**Ixodes ricinus Putative tho complex subunit 4 (V5HQ82)**

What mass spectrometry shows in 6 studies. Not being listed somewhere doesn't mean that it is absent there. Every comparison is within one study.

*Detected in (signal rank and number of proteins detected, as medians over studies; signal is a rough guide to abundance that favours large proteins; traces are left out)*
  midgut | #130 of 810 (4 studies, 84 to 340)
  eggs | #75 of 210 (1 study)
  hemocytes | #99 of 220 (1 study)

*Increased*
  midgut of adult female Ixodes ricinus ticks; 4 days after detachment vs unfed: 2.1× (n=3)
  midgut of adult female Ixodes ricinus ticks; 6 days after detachment vs unfed: 2× (n=3)

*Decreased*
  egg clutches of Ixodes ricinus females; arginine kinase RNAi knockdown vs GFP control RNAi: 6.6× (n=3)
  midgut of Ixodes ricinus nymphs; fully fed vs unfed: 3.8× (n=3)